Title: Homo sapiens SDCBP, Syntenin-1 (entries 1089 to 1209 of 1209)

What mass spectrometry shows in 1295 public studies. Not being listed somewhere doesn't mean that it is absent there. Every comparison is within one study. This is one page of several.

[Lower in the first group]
- human THP-1 cells; Semliki Forest virus infection vs mock: 1.7× (n=4)
- culture supernatant of human THP-1 cells; TNF plus cycloheximide (24 h) vs before treatment: 1.9× (n=4)
- urine of adult people; CKD stage 5 vs healthy controls: 10× (n=6)
- urine of adult people; CKD stage 5 vs CKD stage 1: 7.5× (n=9)

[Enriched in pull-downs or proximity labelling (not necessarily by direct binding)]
- anti-FLAG pull-downs from human 293FT cells; FLAG-SPSB1 pull-down vs empty vector pull-down: quantified only in SPSB1 bait (n=4)
- streptavidin pull-downs from human A2780 ovarian cancer cells expressing mycBirA*; mycBirA*-Rab11a vs mycBirA* alone: 2.3× (n=4)
- anti-HA pull-downs from human A549 cells expressing HA-tagged viral proteins; HA-SARS-CoV-2 ORF3 pull-down vs control pull-down: 3.1× (n=4)
- anti-p62 immunoprecipitates from human A549 cells vs IgG control immunoprecipitates from human A549 cells; p62 pull-down vs IgG control, untreated cells: 7.9× (n=4)
- extracellular vesicles from primary human adipose-derived stem/stromal cells cultured in serum-free medium vs conditioned medium of primary human adipose-derived stem/stromal cells cultured in serum-free medium; extracellular vesicles vs conditioned medium: quantified only in ASC vesicles (n=3)
- streptavidin pull-downs of surface proximity-biotinylated proteins from human BLM melanoma cells; anti-PD-L1 proximity biotinylation pull-down vs IgG1 isotype control: 3.5× (n=3)
- anti-FLAG pull-downs from human CHLA-266 atypical teratoid rhabdoid tumor cells; 3xFLAG-AMBRA1 pull-down vs 3xFLAG alone: 2.7× (n=5)
- extracellular vesicles from primary human dermal fibroblasts cultured in serum-free medium vs conditioned medium of primary human dermal fibroblasts cultured in serum-free medium; extracellular vesicles vs conditioned medium: 140× (n=3)
- neutravidin pull-downs of clicked probe-labeled proteins from human epithelial cancer cells; x-alk-TA probe with UV vs without UV: 2.9× (n=4)
- BioID proximity-labeling pull-downs from human Flp-In T-REx 293 cells; BirA-ADAR1 p110 vs BirA-GFP, untreated: quantified only in p110 untreated (n=3)
- anti-HA pull-downs from human glioblastoma cells; CD47 pull-down vs control vector: 3× (n=3)
- streptavidin pull-downs from human HCT116 cells; RPN11-tag pull-down vs untagged wild-type control, both crosslinked: 10× (n=2)
- streptavidin pull-downs from human HCT116 cells; RPN11-biotin pull-down vs untagged wild-type control, not crosslinked: quantified only in RPN11 bait (n=2)
- streptavidin pull-downs from human HCT116 cells; RPN1-biotin pull-down vs untagged wild-type control, not cross-linked: quantified only in RPN1 tag (n=2)
- streptavidin pull-downs of biotinylated proteins from human HEK293 Flp-In T-REx cells carrying BirA*-FLAG-HDLBP; BirA*-FLAG-HDLBP induced (doxycycline) vs uninduced, both with biotin: quantified only in HDLBP BioID (n=2)
- streptavidin pull-downs of biotinylated proteins from human Flp-In T-REx 293 cells expressing TurboID fusions; TurboID-TMEM192 vs cytosolic TurboID-NES, both after starvation and replenishment: 8.4× (n=3)
- lysosome immunoprecipitations from human 293T cells expressing tagged TMEM192; TMEM192-3xHA vs TMEM192-2xFLAG IP, in TECPR2 mutant cells: 130× (n=4)
- anti-AAK1 immunoprecipitates from human hTERT RPE1 cells; anti-AAK1 IP from wild-type vs AAK1 knockout cells: 7× (n=4)
- anti-FLAG pull-downs from human umbilical vein endothelial cells (HUVECs) transduced with adenovirus; FLAG-YAP S127A pull-down vs GFP control pull-down: 4.3× (n=3)
- anti-galectin-9 immunoprecipitates from human monocyte-derived dendritic cells vs anti-IgG isotype control immunoprecipitates from human monocyte-derived dendritic cells; galectin-9 IP vs isotype IgG IP: 180× (n=3)
- anti-MFN2 immunoprecipitations from human MShef11 embryonic stem cells vs anti-IgG control immunoprecipitations from human MShef11 embryonic stem cells; MFN2 pull-down vs IgG control pull-down, in wild-type cells: 6.5× (n=3)
- XO44 probe pull-downs from human MV4-11 cells; 1 µM XO44 probe vs no probe (DMSO only): quantified only in Probe only (n=2)
- streptavidin pull-downs from patient-derived glioblastoma culture U3017MG; endocytosed biotinylated capture vs control capture, hypoxia: 5.5× (n=3)
- anti-FLAG pull-downs from human RCC4 cells; Flag-VHL pull-down vs control pull-down: 8× (n=3)
- biotin-azide Neutravidin pull-downs of photo-crosslinked probe-labelled proteins from human SJSA-1 cells; PP-2 probe (5 µM) vs null probe (20 µM): 2.1× (n=4)
- anti-Flag pull-downs from human SW620 colorectal cancer cells; SLAP-Flag pull-down vs control pull-down: 3.7× (n=3)
- streptavidin pull-downs from human U87MG glioma cells; endocytosed biotinylated capture vs control capture, normoxia: 2.8× (n=3)

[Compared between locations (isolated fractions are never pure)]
- Homo sapiens; embryonal carcinoma cells vs foreskin fibroblasts: 8.9× lower (n=3)
- Homo sapiens A549 cells; late vs early endosomes, infected without amphotericin B: 5.5× higher (n=3)
- Homo sapiens extracellular vesicles; adipocyte-fraction EVs vs stromal vascular fraction EVs: 2.4× lower (n=11)
- guanidine-HCl extracts of thoracic aortic aneurysm tissue from patients; anion exchange late peak vs protein extract: 8.1× lower (n=4)
- guanidine-HCl extracts of thoracic aortic aneurysm tissue from patients; heparin cation exchange peak vs protein extract: 4.3× lower (n=4)
- Homo sapiens ascites; EV-rich SEC fraction vs bulk protein SEC fraction: 31× higher (n=12)
- Homo sapiens; blood outgrowth endothelial cells vs umbilical vein endothelial cells, both untreated: 1.7× lower (n=3)
- extracellular vesicles isolated by density gradient from postmortem brain tissue of individuals with Alzheimer's disease; density fraction 4 (endo-lysosomal-enriched EVs) vs fraction 1 (plasma membrane-enriched EVs): 2.7× higher (n=8)
- extracellular vesicles isolated by density gradient from postmortem brain tissue of individuals with Alzheimer's disease; density fraction 8 vs fraction 1: 2.7× higher (n=5)
- Homo sapiens cardiac progenitor cells extracellular vesicles; P1 subpopulation vs unfractionated bulk sEVs: 1.9× lower (n=4)
- Homo sapiens cardiac progenitor cells extracellular vesicles; P2 subpopulation vs unfractionated bulk sEVs: 4.3× higher (n=4)
- small extracellular vesicles from human cardiac progenitor cell cultures, SEC-separated; P1 vs P2 subpopulation: 7.4× lower (n=4)
- small extracellular vesicles from human cardiac progenitor cell cultures, SEC-separated; P3 vs P2 subpopulation: 4.4× lower (n=4)
- FACS-sorted T cell populations from peripheral blood of healthy adult volunteers; MAIT cells vs non-MAIT CD3+ T cells: 2.3× lower (n=3)
- Homo sapiens CD4+ T cells; nucleus vs cytosol, resting cells: 2.7× lower (n=3)
- Homo sapiens CD4+ T cells; membrane/organelle fraction vs cytosol, resting cells: 2.3× lower (n=3)
- Homo sapiens cerebrospinal fluid; extracellular vesicles vs input CSF: 470× higher (n=2, technical repeats)
- microdissected layers of human developing neocortex; cortical plate vs ventricular zone: 3.7× lower (n=4, technical repeats)
- conditioned medium of human DiFi colorectal cancer cells; exomeres vs extracellular vesicle pellet, 2D culture: 4× lower (n=3)
- conditioned medium of human DiFi colorectal cancer cells; supermeres vs extracellular vesicle pellet, 2D culture: quantified only in EV pellet 2D (n=3)
- conditioned medium of human DiFi colorectal cancer cells; exomeres vs extracellular vesicle pellet, 3D culture: 4.5× lower (n=3)
- conditioned medium of human DiFi colorectal cancer cells; supermeres vs extracellular vesicle pellet, 3D culture: quantified only in EV pellet 3D (n=3)
- conditioned medium of human DiFi colorectal cancer cells grown in a 3D hollow-fiber bioreactor; non-vesicular fraction vs small EVs: 18× lower (n=4)
- Homo sapiens; embryonic stem cells vs foreskin fibroblasts: 21× lower (n=3)
- Homo sapiens; fibroblasts vs iPSCs: 3.9× higher (n=3)
- Homo sapiens; foreskin fibroblasts vs H9 embryonic stem cells: 1.6× higher (n=3)
- Homo sapiens; foreskin fibroblasts vs HS980 embryonic stem cells: 1.6× higher (n=3)
- Homo sapiens plasma membrane; HBMEC/ciB vs hCMEC/D3 plasma membrane: 2.1× lower (n=3)
- Homo sapiens HEK293F cells; nuclear fraction vs cytoplasmic fraction: 2.1× lower (n=4)
- human HEK293T cells expressing cleavable epitope-tagged REEP5; microsomes vs cell lysate: 1.9× higher (n=3)
- human HEK293T cells expressing cleavable epitope-tagged SEC61b; microsomes vs cell lysate: 1.4× higher (n=3)
- Homo sapiens; hepatic stellate cells vs hepatocytes: 11× higher (n=3)
- Homo sapiens; HepG2 cells vs PH5CH hepatocytes: 5.7× lower (n=3)
- Homo sapiens; HLE cells vs PH5CH hepatocytes: 3.2× lower (n=3)
- Homo sapiens; HT-29 cells vs iPSCs: 4.5× higher (n=3)
- Homo sapiens; HUVECs vs iPSCs: 2.2× higher (n=3)
- Homo sapiens iPSC-derived cortical neurons; neurites vs somata, wild-type ZNF804A: 1.8× higher (n=5)
- extracellular vesicles from conditioned medium of human Jurkat cells; 100,000 g pellet vs 10,000 g pellet: 4× higher (n=3)
- Homo sapiens; KURAMOCHI vs OVSAHO cells: 6× higher (n=6)
- Homo sapiens; KURAMOCHI vs NIHOVCAR3 cells: 9.6× higher (n=6)
- Homo sapiens; liver sinusoidal endothelial cells vs hepatocytes: 8.2× higher (n=3)
- Homo sapiens; low-density vs normal-density neutrophils, both from G-CSF-treated donors: 3.8× lower (n=6)
- Homo sapiens; low-density vs normal-density neutrophils, both after surgery: 4.7× lower (n=4)
- extracellular vesicles from human MDA-MB-231 breast cancer cells; MoVes vs small EVs: 17× lower (n=3)
- Homo sapiens extracellular vesicles; MDA-MB-453 exosomes vs MCF7 exosomes: 6.7× lower (n=4)
- Homo sapiens; monocytes vs CD8+ T cells: quantified only in Monocytes (n=4)
- serum-free conditioned medium of human MRC5 lung fibroblasts; extracellular vesicle fraction vs soluble factor fraction: 29× higher (n=5)
- Homo sapiens; hSYN1::dTomato+ neurons vs SOX2::EGFP+ progenitors at day 40: 1.5× lower (n=3)
- Homo sapiens; islets vs exocrine tissue, non-pregnant: 1.8× lower (n=6)
- Homo sapiens cell surface; RS4;11 B-ALL cells vs EBV B lymphoblastoid cells: 2.4× higher (n=3)
- Homo sapiens; SCC-25 cells vs HSC-6 cells: 2× lower (n=3)
- human SW480 colorectal cancer cells; small extracellular vesicles vs cell lysate: 290× higher (n=3)
- human SW480 colorectal cancer cells; large extracellular vesicles vs cell lysate: 38× higher (n=3)
- human SW480 colorectal cancer cells; small membrane-bound remnants vs cell lysate: 20× higher (n=3)
- human SW620 colorectal cancer cells; small extracellular vesicles vs cell lysate: 1000× higher (n=3)
- human SW620 colorectal cancer cells; large extracellular vesicles vs cell lysate: 23× higher (n=3)
- human SW620 colorectal cancer cells; small membrane-bound remnants vs cell lysate: 22× higher (n=3)
- Homo sapiens trophectoderm stem cells; extracellular vesicles vs whole cell lysate: 5× higher (n=6)
- Homo sapiens; whole adipose tissue vs stromal vascular fraction: 3× lower (n=7)
- Homo sapiens extracellular vesicles; ZR-75 exosomes vs MCF7 exosomes: 3.9× lower (n=4)

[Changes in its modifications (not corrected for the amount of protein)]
- K109 acetylation (O00560): human HAP1 cells; MS-275 (3 µM, 24 h) vs untreated: 1.3× higher (n=3)
- K124 acetylation (O00560): human HAP1 cells; MS-275 (3 µM, 24 h) vs untreated: 1.4× higher (n=3)
- K179 GlyGly(K) remnant of ubiquitin and ISG15 conjugation (O00560): lipid droplets isolated from oleic acid-treated, Mycobacterium tuberculosis-infected human THP-1 macrophages; ISG15 knockdown vs control: 3.2× lower (n=3)
- K185 ubiquitylation (GlyGly on lysine) (O00560): left atrial appendage tissue of patients undergoing cardiac valve surgery; atrial fibrillation vs sinus rhythm: 2.1× higher (n=3)
- K185 GlyGly(K) remnant of ubiquitin and ISG15 conjugation (O00560): lipid droplets isolated from oleic acid-treated, Mycobacterium tuberculosis-infected human THP-1 macrophages; ISG15 knockdown vs control: 2.2× higher (n=3)
- S2 phosphorylation (O00560): primary human monocyte-derived macrophages differentiated in vitro from blood CD14+ monocytes; M2a (M-CSF, then IL-4 and IL-13) vs M1 (GM-CSF, then LPS and IFN-γ): 4.5× higher (n=4)
- S36 phosphorylation (O00560): human cardiac myocytes (HCM) in culture; 10% serum (10 min) vs untreated: 5.4× lower (n=4)
- S6 phosphorylation (O00560): human NCI-H358 lung cancer cells; MRTX1257 (24 h) vs DMSO: 1.3× higher (n=4)
- S6 phosphorylation (O00560): human HaCaT cells; 10% serum (10 min) vs untreated: 1.6× lower (n=4)
- S6 phosphorylation (O00560): human retinal pigment epithelial cells; okadaic acid vs untreated: 3.9× higher (n=3)
- S6 phosphorylation (O00560): human SW837 colorectal cancer cells; MRTX1257 (72 h) vs DMSO: 1.9× lower (n=4)
- S6 phosphorylation (O00560): CMAS knockout THP-1 macrophages stimulated with LPS; lipid-tethered Siglec-9 glycopolypeptide vs vehicle, both with LPS for 5 min: 2.4× higher (n=3)
- S88 phosphorylation (O00560): human cardiac myocytes (HCM) in culture; 10% serum (10 min) vs untreated: 1.6× higher (n=4)
- Y46 phosphorylation (O00560): human SW620 colorectal carcinoma cells; regorafenib, selumetinib, vemurafenib and GDC-0994 combination vs vehicle: 1.5× higher (n=2)
- Y46 tyrosine phosphorylation (O00560): human TMD8 B-cell lymphoma cells expressing analog-sensitive CSK-T266G; 3-IB-PP1 (120 min) vs DMSO: 2.5× higher (n=2)
- Y46 tyrosine phosphorylation (O00560): human TMD8 B-cell lymphoma cells; CSK inhibitor (15 min) vs DMSO: 2× higher (n=3)
- Y46 tyrosine phosphorylation (O00560): human TMD8 B-cell lymphoma cells; CSK inhibitor (120 min) vs DMSO: 2.3× higher (n=3)
- Y46 phosphotyrosine (O00560): orthotopic xenograft tumours of human HPAF-II pancreatic cancer cells in NSG mice; ETC-159 (56 h) vs vehicle: 7× higher (n=5)
- Y50 tyrosine phosphorylation (O00560): human TMD8 B-cell lymphoma cells expressing analog-sensitive CSK-T266G; 3-IB-PP1 (120 min) vs DMSO: 3.2× higher (n=2)
- Y50 tyrosine phosphorylation (O00560): human TMD8 B-cell lymphoma cells; CSK inhibitor (15 min) vs DMSO: 1.9× higher (n=3)
- Y50 tyrosine phosphorylation (O00560): human TMD8 B-cell lymphoma cells; CSK inhibitor (120 min) vs DMSO: 2.8× higher (n=3)
- Y50 phosphotyrosine (O00560): orthotopic xenograft tumours of human HPAF-II pancreatic cancer cells in NSG mice; ETC-159 (56 h) vs vehicle: 8.6× lower (n=5)
- Y56 phosphorylation (O00560): human K562 chronic myeloid leukemia cells and their imatinib-resistant derivative ImR; imatinib-resistant ImR vs parental K562, both drug-free: 1.9× higher (n=4)
- Y56 tyrosine phosphorylation (O00560): human TMD8 B-cell lymphoma cells expressing analog-sensitive CSK-T266G; 3-IB-PP1 (120 min) vs DMSO: 1.9× higher (n=2)
- Y56 tyrosine phosphorylation (O00560): human TMD8 B-cell lymphoma cells; CSK inhibitor (15 min) vs DMSO: 1.6× higher (n=3)
- Y56 tyrosine phosphorylation (O00560): human TMD8 B-cell lymphoma cells; CSK inhibitor (120 min) vs DMSO: 2.2× higher (n=3)
- Y91 phosphorylation (O00560): human DLD-1 cells; 10% serum (10 min) vs untreated: 55× lower (n=4)
- Y91 phosphorylation (O00560): human SW620 colorectal carcinoma cells; regorafenib, selumetinib, vemurafenib and GDC-0994 combination vs vehicle: 1.5× higher (n=2)
- Y91 tyrosine phosphorylation (O00560): human TMD8 B-cell lymphoma cells; CSK inhibitor (15 min) vs DMSO: 2× higher (n=3)
- Y91 tyrosine phosphorylation (O00560): human TMD8 B-cell lymphoma cells; CSK inhibitor (120 min) vs DMSO: 3.2× higher (n=3)